== Xenopus laevis lmnb3.L, Lamin-B3 ==

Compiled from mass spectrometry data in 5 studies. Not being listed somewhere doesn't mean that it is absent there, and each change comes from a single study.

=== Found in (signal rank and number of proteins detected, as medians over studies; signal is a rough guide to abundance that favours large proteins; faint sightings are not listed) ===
oocytes: #2000 of 5100 (1 study)

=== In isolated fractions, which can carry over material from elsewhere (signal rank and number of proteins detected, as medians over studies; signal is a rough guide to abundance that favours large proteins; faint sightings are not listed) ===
egg extract, chromatin: #54 of 1100 (3 studies, 7 to 75)

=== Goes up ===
Ran-L43E and PEG 3350 (lamin assembly conditions) vs buffer only, in sucrose gradient fraction 10 of interphase egg extract from Xenopus laevis: 300× (n=3)

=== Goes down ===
UV-C irradiated DNA vs untreated DNA, in sperm chromatin re-isolated from Xenopus laevis egg extract: 1.5× (n=4)